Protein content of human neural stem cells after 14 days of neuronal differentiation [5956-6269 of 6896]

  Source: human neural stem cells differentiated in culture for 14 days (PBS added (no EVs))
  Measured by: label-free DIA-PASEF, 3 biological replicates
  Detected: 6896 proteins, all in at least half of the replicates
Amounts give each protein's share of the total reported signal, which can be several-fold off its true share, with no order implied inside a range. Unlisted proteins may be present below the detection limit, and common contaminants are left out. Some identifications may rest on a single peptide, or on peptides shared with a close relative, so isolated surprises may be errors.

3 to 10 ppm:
Gene,Protein name
ABCC4,ATP-binding cassette sub-family C member 4
ABRACL,Costars family protein ABRACL
ACOT2/ACOT1,"Acyl-coenzyme A thioesterase 2, mitochondrial"
ACSF3,"Malonate--CoA ligase ACSF3, mitochondrial"
ACY1,Aminoacylase-1
ADAP1,Arf-GAP with dual PH domain-containing protein 1
ADCY6,Adenylate cyclase type 6
ADGRB3,Adhesion G protein-coupled receptor B3
AFTPH,Aftiphilin
AKT2,RAC-beta serine/threonine-protein kinase
AMMECR1L,AMMECR1-like protein
ANKRD11,Ankyrin repeat domain-containing protein 11
ANOS1,Anosmin-1
AP5B1,AP-5 complex subunit beta-1
AP5S1,AP-5 complex subunit sigma-1
APTX,Aprataxin
ARFRP1,ADP-ribosylation factor-related protein 1
ARHGEF10,Rho guanine nucleotide exchange factor 10
ARL4C,ADP-ribosylation factor-like protein 4C
ARL4D,ADP-ribosylation factor-like protein 4D
ARRDC1,Arrestin domain-containing protein 1
ASTN2,Astrotactin-2
ATAD2,ATPase family AAA domain-containing protein 2
AXL,Tyrosine-protein kinase receptor UFO
BANP,Protein BANP
BCAR3,Breast cancer anti-estrogen resistance protein 3
BCL11A,BCL11 transcription factor A
BDP1,Transcription factor TFIIIB component B'' homolog
BICRA,BRD4-interacting chromatin-remodeling complex-associated protein
BIN3,Bridging integrator 3
BLOC1S2,Biogenesis of lysosome-related organelles complex 1 subunit 2
BLOC1S3,Biogenesis of lysosome-related organelles complex 1 subunit 3
BLTP3A,Bridge-like lipid transfer protein family member 3A
BMPR1A,Bone morphogenetic protein receptor type-1A
BMPR2,Bone morphogenetic protein receptor type-2
BRMS1,Breast cancer metastasis-suppressor 1
BTBD2,BTB/POZ domain-containing protein 2
C19orf47,Uncharacterized protein C19orf47
C2CD4C,C2 calcium-dependent domain-containing protein 4C
C6orf47,Uncharacterized protein C6orf47
CALCOCO1,Calcium-binding and coiled-coil domain-containing protein 1
CAMK2B,Calcium/calmodulin-dependent protein kinase type II subunit beta
CCDC137,Coiled-coil domain-containing protein 137
CCDC28B,Coiled-coil domain-containing protein 28B
CCNL1,Cyclin-L1
CCNT1,Cyclin-T1
CCNT2,Cyclin-T2
CDCA7L,Cell division cycle-associated 7-like protein
CDH10,Cadherin-10
CDK17,Cyclin-dependent kinase 17
CDK5RAP1,Mitochondrial tRNA methylthiotransferase CDK5RAP1
CDK5RAP2,CDK5 regulatory subunit-associated protein 2
CDKN1A,Cyclin-dependent kinase inhibitor 1
CDR2L,Cerebellar degeneration-related protein 2-like
CELSR1,Cadherin EGF LAG seven-pass G-type receptor 1
CFAP410,Cilia- and flagella-associated protein 410
CHN2,Beta-chimaerin
CHPF2,Chondroitin sulfate glucuronyltransferase
CIAO3,Cytosolic iron-sulfur assembly component 3
CNNM4,Metal transporter CNNM4
CNR1,Cannabinoid receptor 1
COL3A1,Collagen alpha-1(III) chain
COL8A2,Collagen alpha-2(VIII) chain
COMMD1,COMM domain-containing protein 1
COP1,E3 ubiquitin-protein ligase COP1
COQ3,"Ubiquinone biosynthesis O-methyltransferase, mitochondrial"
COX11,"Cytochrome c oxidase assembly protein COX11, mitochondrial"
COX16,"Cytochrome c oxidase assembly protein COX16 homolog, mitochondrial"
CRLF3,Cytokine receptor-like factor 3
CTNNBIP1,Beta-catenin-interacting protein 1
CXCR4,C-X-C chemokine receptor type 4
CYB5R4,Cytochrome b5 reductase 4
DDX3Y,ATP-dependent RNA helicase DDX3Y
DEGS1,Sphingolipid delta(4)-desaturase DES1
DGCR2,Integral membrane protein DGCR2/IDD
DGKZ,Diacylglycerol kinase zeta
DMWD,Dystrophia myotonica WD repeat-containing protein
DNAJB6,DnaJ homolog subfamily B member 6
DNMBP,Dynamin-binding protein
DOC2A,Double C2-like domain-containing protein alpha
DPF3,Zinc finger protein DPF3
EAPP,E2F-associated phosphoprotein
ECT2,Protein ECT2
EIF1AD,Probable RNA-binding protein EIF1AD
ERCC6,Chimeric ERCC6-PGBD3 protein
ETNK1,Ethanolamine kinase 1
EXT1,Exostosin-1
EZH1,Histone-lysine N-methyltransferase EZH1
FAM110A,Protein FAM110A
FAM193A,Protein FAM193A
FAM20C,Extracellular serine/threonine protein kinase FAM20C
FANCD2,Fanconi anemia group D2 protein
FBXO3,F-box only protein 3
FHOD1,FH1/FH2 domain-containing protein 1
FNDC3B,Fibronectin type III domain-containing protein 3B
FSTL1,Follistatin-related protein 1
FUT11,GDP-fucose protein O-fucosyltransferase 4
GATAD1,GATA zinc finger domain-containing protein 1
GCC2,GRIP and coiled-coil domain-containing protein 2
GEMIN8,Gem-associated protein 8
GIGYF1,GRB10-interacting GYF protein 1
GLI2,Zinc finger protein GLI2
GNB1L,Guanine nucleotide-binding protein subunit beta-like protein 1
GON7,EKC/KEOPS complex subunit GON7
GOSR2,Golgi SNAP receptor complex member 2
GRK6,G protein-coupled receptor kinase 6
GRM5,Metabotropic glutamate receptor 5
GRPEL2,"GrpE protein homolog 2, mitochondrial"
GSTCD,Glutathione S-transferase C-terminal domain-containing protein
HAUS4,HAUS augmin-like complex subunit 4
HCN4,Potassium/sodium hyperpolarization-activated cyclic nucleotide-gated channel 4
HDAC5,Histone deacetylase 5
HLA-A,"HLA class I histocompatibility antigen, A alpha chain"
HMGXB4,HMG domain-containing protein 4
HPS6,BLOC-2 complex member HPS6
HUS1,Checkpoint protein HUS1
IDUA,Alpha-L-iduronidase
IFITM3,Interferon-induced transmembrane protein 3
IFT172,Intraflagellar transport protein 172 homolog
IFT20,Intraflagellar transport protein 20 homolog
INPP5B,"Type II inositol 1,4,5-trisphosphate 5-phosphatase"
INTS8,Integrator complex subunit 8
ITPR2,"Inositol 1,4,5-trisphosphate-gated calcium channel ITPR2"
KANSL1,KAT8 regulatory NSL complex subunit 1
KANSL2,KAT8 regulatory NSL complex subunit 2
KBTBD7,Kelch repeat and BTB domain-containing protein 7
KDELR1,ER lumen protein-retaining receptor 1
KHNYN,Protein KHNYN
KIAA1143,Uncharacterized protein KIAA1143
KIF26B,Kinesin-like protein KIF26B
KIF3B,Kinesin-like protein KIF3B
KLHL25,Kelch-like protein 25
KLHL7,Kelch-like protein 7
KPNA5,Importin subunit alpha-6
KPTN,KICSTOR complex protein kaptin
KRI1,Protein KRI1 homolog
L3MBTL2,Lethal(3)malignant brain tumor-like protein 2
LCMT2,tRNA wybutosine-synthesizing protein 4
LGR4,Leucine-rich repeat-containing G-protein coupled receptor 4
LIMD1,LIM domain-containing protein 1
LIPG,Endothelial lipase
LOXL3,Lysyl oxidase homolog 3
LPCAT2,Lysophosphatidylcholine acyltransferase 2
LPIN1,Phosphatidate phosphatase LPIN1
LRP6,Low-density lipoprotein receptor-related protein 6
LRRC8D,Volume-regulated anion channel subunit LRRC8D
LSM1,U6 snRNA-associated Sm-like protein LSm1
LZTS1,Leucine zipper putative tumor suppressor 1
MACROD2,ADP-ribose glycohydrolase MACROD2
MAEA,E3 ubiquitin-protein transferase MAEA
MAP4K3,Mitogen-activated protein kinase kinase kinase kinase 3
MAP7,Ensconsin
MED28,Mediator of RNA polymerase II transcription subunit 28
MEX3C,RNA-binding E3 ubiquitin-protein ligase MEX3C
MIDEAS,Mitotic deacetylase-associated SANT domain protein
MIER1,Mesoderm induction early response protein 1
MINDY2,Ubiquitin carboxyl-terminal hydrolase MINDY-2
MRNIP,MRN complex-interacting protein
MROH1,Maestro heat-like repeat-containing protein family member 1
MSANTD4,Myb/SANT-like DNA-binding domain-containing protein 4
MSL1,Male-specific lethal 1 homolog
MVB12A,Multivesicular body subunit 12A
MYORG,Myogenesis-regulating glycosidase
N4BP2,NEDD4-binding protein 2
NAA38,"N-alpha-acetyltransferase 38, NatC auxiliary subunit"
NAA40,N-alpha-acetyltransferase 40
NARF,Nuclear prelamin A recognition factor
NAV2,Neuron navigator 2
NCOR2,Nuclear receptor corepressor 2
NELL1,Protein kinase C-binding protein NELL1
NEXN,Nexilin
NFKB2,Nuclear factor NF-kappa-B p100 subunit
NGDN,Neuroguidin
NKX6-1,Homeobox protein Nkx-6.1
NLRX1,NLR family member X1
NOP53,Ribosome biogenesis protein NOP53
NPRL3,GATOR1 complex protein NPRL3
OSCP1,Protein OSCP1
OTUD7B,OTU domain-containing protein 7B
PACSIN3,Protein kinase C and casein kinase substrate in neurons protein 3
PALD1,Paladin
PANK3,Pantothenate kinase 3
PARP16,Protein mono-ADP-ribosyltransferase PARP16
PARS2,"Probable proline--tRNA ligase, mitochondrial"
PCDHA2,Protocadherin alpha-2
PCLO,Protein piccolo
PCNT,Pericentrin
PDLIM3,PDZ and LIM domain protein 3
PHACTR1,Phosphatase and actin regulator 1
PHLPP1,PH domain leucine-rich repeat-containing protein phosphatase 1
PI15,Peptidase inhibitor 15
PIGM,"GPI alpha-1,4-mannosyltransferase I, catalytic subunit"
PMF1,Polyamine-modulated factor 1
PMS2,Mismatch repair endonuclease PMS2
POMT1,Protein O-mannosyl-transferase 1
POU3F4,"POU domain, class 3, transcription factor 4"
PPFIBP1,Liprin-beta-1
PPP1R17,Protein phosphatase 1 regulatory subunit 17
PPP1R3F,Protein phosphatase 1 regulatory subunit 3F
PPP2R2B,Serine/threonine-protein phosphatase 2A 55 kDa regulatory subunit B beta isoform
PPP2R5A,Serine/threonine-protein phosphatase 2A 56 kDa regulatory subunit alpha isoform
PRKRIP1,PRKR-interacting protein 1
PROX1,Prospero homeobox protein 1
PRR14L,Protein PRR14L
PSMG4,Proteasome assembly chaperone 4
RAB11FIP1,Rab11 family-interacting protein 1
RAB3IP,Rab-3A-interacting protein
RAP2C,Ras-related protein Rap-2c
RBM24/RBM38,RNA-binding protein 24
RBM45,RNA-binding protein 45
RC3H2,Roquin-2
RCC1L,RCC1-like G exchanging factor-like protein
REPIN1,DNA-binding protein REPIN1
RETREG2,Reticulophagy regulator 2
RICTOR,Rapamycin-insensitive companion of mTOR
RLF,Zinc finger protein Rlf
RP9,Retinitis pigmentosa 9 protein
RPAP2,Putative RNA polymerase II subunit B1 CTD phosphatase RPAP2
RPP40,Ribonuclease P protein subunit p40
RPS6KA2,Ribosomal protein S6 kinase alpha-2
RPS6KA4,Ribosomal protein S6 kinase alpha-4
RSL24D1,Probable ribosome biogenesis protein RLP24
S1PR1,Sphingosine 1-phosphate receptor 1
SANBR,SANT and BTB domain regulator of class switch recombination
SAP30,Histone deacetylase complex subunit SAP30
SASH1,SAM and SH3 domain-containing protein 1
SBF2,Myotubularin-related protein 13
SCAP,Sterol regulatory element-binding protein cleavage-activating protein
SCOC,Short coiled-coil protein
SCRT1,Transcriptional repressor scratch 1
SDE2,Splicing regulator SDE2
SDHD,"Succinate dehydrogenase [ubiquinone] cytochrome b small subunit, mitochondrial"
SEC14L1,SEC14-like protein 1
SEC24D,Protein transport protein Sec24D
SECISBP2,Selenocysteine insertion sequence-binding protein 2
SEMA7A,Semaphorin-7A
SERF2,Small EDRK-rich factor 2
SERPINB8,Serpin B8
SFXN2,Sideroflexin-2
SHANK2,SH3 and multiple ankyrin repeat domains protein 2
SIX5,Homeobox protein SIX5
SLC12A9,Solute carrier family 12 member 9
SLC25A21,Mitochondrial 2-oxodicarboxylate carrier
SLC25A53,Solute carrier family 25 member 53
SLC2A13,Proton myo-inositol cotransporter
SLC35B1,Solute carrier family 35 member B1
SLC39A11,Zinc transporter ZIP11
SLC39A14,Metal cation symporter ZIP14
SLC4A7,Sodium bicarbonate cotransporter 3
SMARCA2,SWI/SNF-related matrix-associated actin-dependent regulator of chromatin subfamily A member 2
SMARCAL1,SWI/SNF-related matrix-associated actin-dependent regulator of chromatin subfamily A-like protein 1
SMG9,Nonsense-mediated mRNA decay factor SMG9
SNUPN,Snurportin-1
SORBS3,Vinexin
SOWAHC,Ankyrin repeat domain-containing protein SOWAHC
SOX11,Transcription factor SOX-11
SOX9,Transcription factor SOX-9
SP1,Transcription factor Sp1
STAT2,Signal transducer and activator of transcription 2
STK32C,Serine/threonine-protein kinase 32C
STOX2,Storkhead-box protein 2
SUCO,SUN domain-containing ossification factor
SV2C,Synaptic vesicle glycoprotein 2C
TAF1,Transcription initiation factor TFIID subunit 1
TAF10,Transcription initiation factor TFIID subunit 10
TCTN2,Tectonic-2
TERF1,Telomeric repeat-binding factor 1
TET3,Methylcytosine dioxygenase TET3
TFPT,TCF3 fusion partner
THAP11,THAP domain-containing protein 11
THBS1,Thrombospondin-1
TIMP2,Metalloproteinase inhibitor 2
TK1,"Thymidine kinase, cytosolic"
TLK1,Serine/threonine-protein kinase tousled-like 1
TMEM163,Transmembrane protein 163
TMEM178B,Transmembrane protein 178B
TMEM179B,Transmembrane protein 179B
TMEM222,Transmembrane protein 222
TMEM231,Transmembrane protein 231
TMEM260,Protein O-mannosyl-transferase TMEM260
TOMM7,Mitochondrial import receptor subunit TOM7 homolog
TPGS1,Tubulin polyglutamylase complex subunit 1
TPRG1L,Tumor protein p63-regulated gene 1-like protein
TRIM25,E3 ubiquitin/ISG15 ligase TRIM25
TRIM32,E3 ubiquitin-protein ligase TRIM32
TRIM4,E3 ubiquitin-protein ligase TRIM4
TRIM5,Tripartite motif-containing protein 5
TRIP11,Thyroid receptor-interacting protein 11
TSPAN5,Tetraspanin-5
TSPAN9,Tetraspanin-9
TSPYL1,Testis-specific Y-encoded-like protein 1
TSR2,Pre-rRNA-processing protein TSR2 homolog
TXNIP,Thioredoxin-interacting protein
UBR2,E3 ubiquitin-protein ligase UBR2
UPP1,Uridine phosphorylase 1
UPRT,Uracil phosphoribosyltransferase homolog
URB1,Nucleolar pre-ribosomal-associated protein 1
USP34,Ubiquitin carboxyl-terminal hydrolase 34
VAMP4,Vesicle-associated membrane protein 4
WDR59,GATOR2 complex protein WDR59
WNT7A,Protein Wnt-7a
ZBTB21,Zinc finger and BTB domain-containing protein 21
ZBTB33,Transcriptional regulator Kaiso
ZFAND1,AN1-type zinc finger protein 1
ZFP36L1,mRNA decay activator protein ZFP36L1
ZFP37,Zinc finger protein 37 homolog
ZFTA,Zinc finger translocation-associated protein
ZNF121,Zinc finger protein 121
ZNF185,Zinc finger protein 185
ZNF358,Zinc finger protein 358
ZNF451,E3 SUMO-protein ligase ZNF451
ZNF587,Zinc finger protein 587
ZNF830,Zinc finger protein 830
ZNHIT3,Zinc finger HIT domain-containing protein 3